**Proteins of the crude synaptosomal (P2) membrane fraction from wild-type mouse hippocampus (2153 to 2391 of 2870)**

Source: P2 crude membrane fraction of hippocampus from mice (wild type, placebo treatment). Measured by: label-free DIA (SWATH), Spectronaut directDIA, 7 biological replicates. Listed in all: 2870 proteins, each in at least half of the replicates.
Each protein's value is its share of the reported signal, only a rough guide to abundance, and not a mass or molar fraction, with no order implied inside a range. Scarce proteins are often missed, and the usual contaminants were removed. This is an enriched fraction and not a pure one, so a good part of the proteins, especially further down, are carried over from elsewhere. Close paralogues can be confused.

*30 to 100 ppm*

| gene | description | known location |
| --- | --- | --- |
| A0A087WQF8 | Kinectin |  |
| Abcb10 | ATP-binding cassette sub-family B member 10, mitochondrial | mitochondrion |
| Abcf2 | ATP-binding cassette sub-family F member 2 |  |
| Ablim1 | Actin-binding LIM protein 1 | cytoplasm and cytoskeleton |
| Acadsb | Short/branched chain specific acyl-CoA dehydrogenase, mitochondrial | mitochondrion |
| Acsf3 | Malonate--CoA ligase ACSF3, mitochondrial | mitochondrion |
| Adck1 | AarF domain-containing protein kinase 1 | mitochondrion |
| Agl | Glycogen debranching enzyme |  |
| Agpat5 | 1-acyl-sn-glycerol-3-phosphate acyltransferase epsilon | endoplasmic reticulum and nucleus |
| Ap3s2 | AP-3 complex subunit sigma-2 | Golgi and cytoplasmic vesicle membrane |
| Aplp1 | Amyloid beta precursor like protein 1 | cell membrane and cytoplasm |
| Arcn1 | Coatomer subunit delta | cytoplasm and Golgi |
| Atl2 | Atlastin-2 | endoplasmic reticulum |
| Atp2c1 | Calcium-transporting ATPase type 2C member 1 | Golgi |
| Bckdk | Branched-chain alpha-ketoacid dehydrogenase kinase | mitochondrion |
| C1qc | Complement C1q subcomponent subunit C | secreted and cell surface |
| C1qtnf4 | Complement C1q tumor necrosis factor-related protein 4 | secreted |
| Calu | Calumenin | endoplasmic reticulum and Golgi |
| Cars1 | Cysteine--tRNA ligase, cytoplasmic | cytoplasm |
| Cc2d1a | Coiled-coil and C2 domain-containing protein 1A | cytoplasm and nucleus |
| Ccdc22 | Coiled-coil domain-containing protein 22 | endosome and cytoplasm |
| Ccdc92 | Coiled-coil domain-containing protein 92 | cytoplasm and cytoskeleton |
| Cdh10 | Cadherin-10 | cell membrane |
| Cnn3/Cnn2 | Calponin-3 |  |
| Cpt2 | Carnitine O-palmitoyltransferase 2, mitochondrial | mitochondrion |
| Cryzl1 | Quinone oxidoreductase-like protein 1 | early endosome |
| Cul1 | Cullin-1 |  |
| Cul4b/Cul4a | Cullin-4B | cytoplasm and nucleus |
| Cyth2 | Cytohesin-2 | cell membrane and cytoplasm |
| Dap3 | Small ribosomal subunit protein mS29 | mitochondrion |
| Derl1 | Derlin-1 | endoplasmic reticulum |
| Dmxl2 | DmX-like protein 2 | cytoplasmic vesicle and secretory vesicle |
| Dnaja4 | DnaJ homolog subfamily A member 4 | membrane |
| Dnajb1 | DnaJ homolog subfamily B member 1 | cytoplasm and nucleus |
| Dnajb2 | DnaJ homolog subfamily B member 2 | cytoplasm and nucleus |
| Drg2 | Developmentally-regulated GTP-binding protein 2 | nucleus and cytoplasm |
| Dsp | Desmoplakin | cell junction and desmosome |
| Dusp3 | Dual specificity protein phosphatase 3 | nucleus and cytoplasm |
| Dynlrb1 | Dynein light chain roadblock-type 1 | cytoplasm and cytoskeleton |
| Ech1 | Delta(3,5)-Delta(2,4)-dienoyl-CoA isomerase, mitochondrial | mitochondrion and peroxisome |
| Eea1 | Early endosome antigen 1 | cytoplasm and early endosome membrane |
| Eif3c | Eukaryotic translation initiation factor 3 subunit C | cytoplasm |
| Eif3d | Eukaryotic translation initiation factor 3 subunit D | cytoplasm |
| Eif3l | Eukaryotic translation initiation factor 3 subunit L | cytoplasm |
| Eif4e | Eukaryotic translation initiation factor 4E | cytoplasm and p-body |
| Enpp5 | Ectonucleotide pyrophosphatase/phosphodiesterase family member 5 | secreted and membrane |
| Ephb3 | Ephrin type-B receptor 3 | cell membrane and cell projection |
| Erlec1 | Endoplasmic reticulum lectin 1 | endoplasmic reticulum |
| Faf2 | FAS-associated factor 2 | cytoplasm and lipid droplet |
| FAM120A | Constitutive coactivator of PPAR-gamma-like protein 1 | cytoplasm and cell membrane |
| Fam81a | Protein FAM81A | postsynaptic density and cytoplasm |
| Fdx2 | Ferredoxin-2, mitochondrial | mitochondrion |
| Fnta | Protein farnesyltransferase/geranylgeranyltransferase type-1 subunit alpha |  |
| Gabra2 | Gamma-aminobutyric acid receptor subunit alpha-2 | postsynaptic cell membrane and cell membrane |
| Galk1 | Galactokinase |  |
| Gclm | Glutamate--cysteine ligase regulatory subunit |  |
| Get4 | Golgi to ER traffic protein 4 homolog | cytoplasm and cytosol |
| Gipc1 | PDZ domain-containing protein GIPC1 | cytoplasm and membrane |
| Grik2 | Glutamate receptor ionotropic, kainate 2 | cell membrane and postsynaptic cell membrane |
| Hsdl2 | Hydroxysteroid dehydrogenase-like protein 2 | peroxisome and mitochondrion |
| Impact | Protein IMPACT | cytoplasm |
| Isca2 | Iron-sulfur cluster assembly 2 homolog, mitochondrial | mitochondrion |
| Kcnj11 | ATP-sensitive inward rectifier potassium channel 11 | membrane |
| Kctd8 | BTB/POZ domain-containing protein KCTD8 | presynaptic cell membrane and postsynaptic cell membrane |
| Kifap3 | Kinesin-associated protein 3 |  |
| Larp1 | La-related protein 1 | cytoplasm and cytoplasmic granule |
| Lars1 | Leucine--tRNA ligase, cytoplasmic | cytoplasm |
| Lgi2 | Leucine-rich repeat LGI family member 2 | secreted |
| Lgi3 | Leucine-rich repeat LGI family member 3 | secreted and cytoplasmic vesicle |
| Lnpep | Leucyl-cystinyl aminopeptidase | cell membrane and endomembrane system |
| Lrfn1 | Leucine-rich repeat and fibronectin type III domain-containing protein 1 | membrane and synapse |
| Lrfn3 | Leucine-rich repeat and fibronectin type-III domain-containing protein 3 | cell membrane and cell projection |
| Lrfn4 | Leucine-rich repeat and fibronectin type-III domain-containing protein 4 | membrane |
| Lrrc4c | Leucine-rich repeat-containing protein 4C | postsynaptic cell membrane |
| Lrrc8c | Volume-regulated anion channel subunit LRRC8C | cell membrane and endoplasmic reticulum |
| Lrrtm4 | Leucine-rich repeat transmembrane neuronal protein 4 | cell membrane and postsynaptic cell membrane |
| Lyplal1 | Lysophospholipase-like protein 1 | cytoplasm and cytosol |
| Madd | MAP kinase-activating death domain protein | cell membrane and cytoplasm |
| Map4 | Microtubule-associated protein 4 | cytoplasm and cytoskeleton |
| Mapk8ip3 | C-Jun-amino-terminal kinase-interacting protein 3 | cytoplasm and Golgi |
| Mark3 | MAP/microtubule affinity-regulating kinase 3 | cell membrane and cell projection |
| Mical3 | [F-actin]-monooxygenase MICAL3 | cytoplasm and cell cortex |
| Miga2 | Mitoguardin 2 | mitochondrion |
| Mpdu1 | Mannose-P-dolichol utilization defect 1 protein | membrane |
| Mri1 | Methylthioribose-1-phosphate isomerase | cytoplasm and nucleus |
| Mrpl2 | Large ribosomal subunit protein uL2m | mitochondrion |
| Mrpl22 | Large ribosomal subunit protein uL22m | mitochondrion |
| Mrpl58 | Large ribosomal subunit protein mL62 | mitochondrion |
| Mtif2 | Translation initiation factor IF-2, mitochondrial | mitochondrion |
| Myh9 | Myosin-9 | cytoplasm and cytoskeleton |
| Nampt | Nicotinamide phosphoribosyltransferase | nucleus and cytoplasm |
| Ndufs6 | NADH dehydrogenase [ubiquinone] iron-sulfur protein 6, mitochondrial | mitochondrion |
| Ndufv3 | NADH:ubiquinone oxidoreductase core subunit V3 |  |
| Nefh | Neurofilament heavy polypeptide | cytoplasm and cytoskeleton |
| Nol3 | Nucleolar protein 3 | cytoplasm and mitochondrion |
| Nrp1 | Neuropilin-1 | mitochondrion and cell membrane |
| Nudt16 | U8 snoRNA-decapping enzyme | nucleus and nucleolus |
| Osbp | Oxysterol-binding protein 1 | cytoplasm and cytosol |
| Osbpl10/Osbpl11 | Oxysterol-binding protein-related protein 10 | cytoplasm and cytoskeleton |
| Pars2 | Probable proline--tRNA ligase, mitochondrial | mitochondrion |
| Pcsk2 | Neuroendocrine convertase 2 | cytoplasmic vesicle and secretory vesicle |
| Pdcd10 | Programmed cell death protein 10 | cytoplasm and Golgi |
| Pdlim5 | PDZ and LIM domain protein 5 | postsynaptic density and presynapse |
| Pfdn2 | Prefoldin subunit 2 | nucleus and cytoplasm |
| Pik3c3 | Phosphatidylinositol 3-kinase catalytic subunit type 3 | midbody and late endosome |
| Pip4p2 | Type 2 phosphatidylinositol 4,5-bisphosphate 4-phosphatase | late endosome membrane and lysosome |
| Plcl2 | Inactive phospholipase C-like protein 2 | cytoplasm |
| Plxnb1 | Plexin-B1 | cell membrane |
| Ppp1r12a | Protein phosphatase 1 regulatory subunit 12A | cytoplasm and cytoskeleton |
| Ppp1r21 | Protein phosphatase 1 regulatory subunit 21 | early endosome |
| Prepl | Prolyl endopeptidase-like | cytoplasm and cytosol |
| Ptk2 | Focal adhesion kinase 1 | cell junction and focal adhesion |
| Pycr3 | Pyrroline-5-carboxylate reductase 3 | cytoplasm |
| Q8C3W1 | Uncharacterized protein C1orf198 homolog | cytoplasm |
| Rab3gap1 | Rab3 GTPase-activating protein catalytic subunit | cytoplasm and endoplasmic reticulum |
| Ranbp6 | Ran-binding protein 6 | cytoplasm and nucleus |
| Rap1gap2 | Rap1 GTPase-activating protein 2 | cytoplasm |
| Rasa3 | Ras GTPase-activating protein 3 |  |
| Rcan1 | Calcipressin-1 |  |
| Rmdn1 | Regulator of microtubule dynamics protein 1 | cytoplasm and cytoskeleton |
| Rnf14 | E3 ubiquitin-protein ligase RNF14 | cytoplasm and nucleus |
| Rnpep | Aminopeptidase B | secreted |
| Rps24 | Small ribosomal subunit protein eS24 | cytoplasm and nucleus |
| Rptor | Regulatory-associated protein of mTOR | cytoplasm and lysosome |
| RtcA | RNA 3'-terminal phosphate cyclase | nucleus and nucleoplasm |
| Ruvbl1 | RuvB-like 1 | nucleus and nucleoplasm |
| Sarm1 | NAD(+) hydrolase SARM1 | cytoplasm and cell projection |
| Sbf1 | Myotubularin-related protein 5 | cytoplasm and perinuclear region |
| Sec11a | Signal peptidase complex catalytic subunit SEC11A | endoplasmic reticulum |
| Sh3gl1 | Endophilin-A2 | cytoplasm and early endosome membrane |
| Sh3gl3 | Endophilin-A3 | cytoplasm and early endosome membrane |
| Shroom2 | Protein Shroom2 | apical cell membrane and cell junction |
| Sigmar1 | Sigma non-opioid intracellular receptor 1 | nucleus and cytoplasmic vesicle |
| Sirt5 | NAD-dependent protein deacylase sirtuin-5, mitochondrial | mitochondrion and cytoplasm |
| Snx6 | Sorting nexin-6 | early endosome membrane and cytoplasmic vesicle |
| Sorbs2 | Sorbin and SH3 domain-containing protein 2 | cytoplasm and perinuclear region |
| Spryd7 | SPRY domain-containing protein 7 |  |
| Ssbp1 | Single-stranded DNA-binding protein, mitochondrial | mitochondrion |
| Stk25 | Serine/threonine-protein kinase 25 | cytoplasm and Golgi |
| Stk39 | STE20/SPS1-related proline-alanine-rich protein kinase | cytoplasm and nucleus |
| Stx16 | Syntaxin-16 | Golgi |
| Suclg2 | Succinate--CoA ligase [GDP-forming] subunit beta, mitochondrial | mitochondrion |
| Supv3l1 | ATP-dependent RNA helicase SUPV3L1, mitochondrial | nucleus and mitochondrion |
| Syt17 | Synaptotagmin-17 | membrane |
| Taok2 | Serine/threonine-protein kinase TAO2 | cytoplasmic vesicle membrane and cytoplasm |
| Tars1 | Threonine--tRNA ligase 1, cytoplasmic | cytoplasm |
| Tars3 | Threonine--tRNA ligase 2, cytoplasmic | cytoplasm and nucleus |
| Timm8a1 | Mitochondrial import inner membrane translocase subunit Tim8 A | mitochondrion |
| Timmdc1 | Complex I assembly factor TIMMDC1, mitochondrial | mitochondrion |
| Tmem163 | Transmembrane protein 163 | cytoplasmic vesicle and secretory vesicle |
| Traf3 | TNF receptor-associated factor 3 | cytoplasm and endosome |
| Trpm3 | Transient receptor potential cation channel subfamily M member 3 | cell membrane |
| Trpv2 | Transient receptor potential cation channel subfamily V member 2 | cell membrane and cytoplasm |
| Ubap2l | Ubiquitin-associated protein 2-like | nucleus and chromosome |
| Ubqln1 | Ubiquilin-1 | nucleus and cytoplasm |
| Uchl5 | Ubiquitin carboxyl-terminal hydrolase isozyme L5 | cytoplasm and nucleus |
| Uggt1 | UDP-glucose:glycoprotein glucosyltransferase 1 | endoplasmic reticulum |
| Unc5a | Netrin receptor UNC5A | cell membrane and membrane raft |
| Uqcc1 | Ubiquinol-cytochrome c reductase complex assembly factor 1 | mitochondrion and cytoplasmic vesicle |
| Vac14 | Protein VAC14 homolog | endosome membrane and microsome membrane |
| Vps50 | Syndetin | recycling endosome and membrane |
| Vps52 | Vacuolar protein sorting-associated protein 52 homolog | Golgi and endosome membrane |
| Wdr48 | WD repeat-containing protein 48 | nucleus and cytoplasm |
| Xpo7 | Exportin-7 | cytoplasm and nucleus |

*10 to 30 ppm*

| gene | description | known location |
| --- | --- | --- |
| Acap2 | Arf-GAP with coiled-coil, ANK repeat and PH domain-containing protein 2 | endosome membrane and cell membrane |
| Adcy1 | Adenylate cyclase type 1 | membrane and cell membrane |
| Aifm3 | Apoptosis-inducing factor 3 | mitochondrion |
| Ankh | Mineralization regulator ANKH | cell membrane |
| Apeh | Acylamino-acid-releasing enzyme | cytoplasm |
| Arhgap35 | Rho GTPase-activating protein 35 | cytoplasm and cytoskeleton |
| Atg9a | Autophagy-related protein 9A | preautophagosomal structure membrane and cytoplasmic vesicle |
| Caprin1 | Caprin-1 | cytoplasm and cytoplasmic ribonucleoprotein granule |
| Ccdc90b | Coiled-coil domain-containing protein 90B, mitochondrial | mitochondrion |
| Clec2l | C-type lectin domain family 2 member L | membrane |
| Cmtm5 | CKLF-like MARVEL transmembrane domain-containing protein 5 | membrane |
| Cstb | Cystatin-B | cytoplasm |
| Cyth3 | Cytohesin-3 | cytoplasm and cytosol |
| D430041D05Rik | RIKEN cDNA D430041D05 gene |  |
| Daam2 | Disheveled-associated activator of morphogenesis 2 |  |
| Dcun1d1 | DCN1-like protein 1 | nucleus and cytoplasm |
| Dgki | Diacylglycerol kinase iota | cell projection and axon |
| Dip2c | Dip2c protein |  |
| Dmd | Dystrophin | cell membrane and sarcolemma |
| Eif3a | Eukaryotic translation initiation factor 3 subunit A | cytoplasm and cytoskeleton |
| Eif3h | Eukaryotic translation initiation factor 3 subunit H | cytoplasm |
| Emc8 | ER membrane protein complex subunit 8 | endoplasmic reticulum |
| Epha5 | Ephrin type-A receptor 5 | cell membrane and cell projection |
| Epha7 | Ephrin type-A receptor 7 | cell membrane |
| Eps8 | Epidermal growth factor receptor kinase substrate 8 | cytoplasm and cell cortex |
| Erc1 | ELKS/Rab6-interacting/CAST family member 1 | cytoplasm and cytoskeleton |
| Ermn | Ermin | cytoplasm and cytoskeleton |
| Flii | Protein flightless-1 homolog | nucleus and cytoplasm |
| Fmnl1 | Formin-like protein 1 | cytoplasm and cell membrane |
| Gba1 | Lysosomal acid glucosylceramidase | lysosome |
| Gldc | Glycine dehydrogenase (decarboxylating), mitochondrial | mitochondrion |
| Gripap1 | GRIP1-associated protein 1 | early endosome membrane and recycling endosome membrane |
| Gucy1a2 | Guanylate cyclase soluble subunit alpha-2 |  |
| Irgm1 | Immunity-related GTPase family M protein 1 | Golgi and cell membrane |
| Itgb1 | Integrin beta-1 | cell membrane and cell projection |
| Itsn1 | Intersectin-1 | endomembrane system and synapse |
| Katnal1 | Katanin p60 ATPase-containing subunit A-like 1 | cytoplasm and cytoskeleton |
| Kif21a | Kinesin-like protein KIF21A | cytoplasm and cytoskeleton |
| Lamtor3 | Ragulator complex protein LAMTOR3 | late endosome membrane |
| Mrpl44 | Large ribosomal subunit protein mL44 | mitochondrion |
| Mrpl46 | Large ribosomal subunit protein mL46 | mitochondrion |
| Mrps2 | Small ribosomal subunit protein uS2m | mitochondrion |
| Mtmr9 | Myotubularin-related protein 9 | cytoplasm and cell projection |
| Nf1 | Neurofibromin | nucleus and nucleolus |
| Nlgn4l | Neuroligin 4-like | cell membrane and postsynaptic cell membrane |
| Ocrl | Inositol polyphosphate 5-phosphatase OCRL | cytoplasmic vesicle and phagosome membrane |
| Oplah | 5-oxoprolinase | cytoplasm and cytosol |
| Pak3 | Serine/threonine-protein kinase PAK 3 | cytoplasm |
| Pgm3 | Phosphoacetylglucosamine mutase |  |
| Pip5k1b | Phosphatidylinositol 4-phosphate 5-kinase type-1 beta | cytoplasm and cytosol |
| Pkp2 | Plakophilin-2 | nucleus and cell junction |
| Ppil1 | Peptidyl-prolyl cis-trans isomerase-like 1 | nucleus |
| Ppm1b | Protein phosphatase 1B | cytoplasm and cytosol |
| Prkab2 | 5'-AMP-activated protein kinase subunit beta-2 |  |
| Prmt5 | Protein arginine N-methyltransferase 5 | cytoplasm and nucleus |
| Psmc6 | 26S proteasome regulatory subunit 10B | cytoplasm and nucleus |
| Q9CYS6 | Uncharacterized protein C2orf72 homolog |  |
| Qars1 | Glutamine--tRNA ligase | cytoplasm and cytosol |
| Rab3gap2 | Rab3 GTPase-activating protein non-catalytic subunit | cytoplasm and endoplasmic reticulum |
| Rabggtb | Geranylgeranyl transferase type-2 subunit beta |  |
| Rhot2 | Mitochondrial Rho GTPase 2 | mitochondrion |
| Robo2 | Roundabout homolog 2 | membrane |
| Rplp1 | Large ribosomal subunit protein P1 |  |
| Sgsm1 | Small G protein signaling modulator 1 | Golgi and cytoplasm |
| Slc12a6 | Solute carrier family 12 member 6 | cell membrane and basolateral cell membrane |
| Snap23 | Synaptosomal-associated protein 23 | cell membrane and synapse |
| Tmem43 | Transmembrane protein 43 | endoplasmic reticulum and nucleus |
| Tmx1 | Thioredoxin-related transmembrane protein 1 | endoplasmic reticulum and mitochondrion |
| Trnt1 | CCA tRNA nucleotidyltransferase 1, mitochondrial | mitochondrion and cytoplasm |
| Vamp3 | Vesicle-associated membrane protein 3 | early endosome membrane and recycling endosome membrane |
| Vars1 | Valine--tRNA ligase |  |
| Vcpip1 | Deubiquitinating protein VCPIP1 | nucleus and cytoplasm |
| Wdr44 | WD repeat-containing protein 44 | cytoplasm and cytosol |
| Xpnpep3 | Xaa-Pro aminopeptidase 3 | mitochondrion and cytoplasm |
| Zfyve1 | Zinc finger FYVE domain-containing protein 1 | Golgi and endoplasmic reticulum |